# ZMO0825 Peptidoglycan glycosyltransferase in Zymomonas mobilis

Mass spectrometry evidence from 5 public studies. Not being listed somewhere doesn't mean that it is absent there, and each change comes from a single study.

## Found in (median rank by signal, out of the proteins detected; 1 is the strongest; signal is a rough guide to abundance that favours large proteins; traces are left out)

- cultured cells  no. 900 of 1500 (5 studies, 700 to 990)

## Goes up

- cellobiose-adapted growth vs glucose growth — extracellular fraction (culture supernatant) of Zymomonas mobilis ZM4 expressing Caulobacter crescentus glycosyl hydrolase GH3 — 2× (n=3)

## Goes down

- 100% hydrolysate vs minimal medium — Zymomonas mobilis ZM4 cultures grown anaerobically — 1.7× (n=3)
- 0.1 M isobutanol vs untreated minimal medium — Zymomonas mobilis ZM4 cultures grown anaerobically — 1.6× (n=4)
- 0.15 M isobutanol vs untreated minimal medium — Zymomonas mobilis ZM4 cultures grown anaerobically — 2.3× (n=4)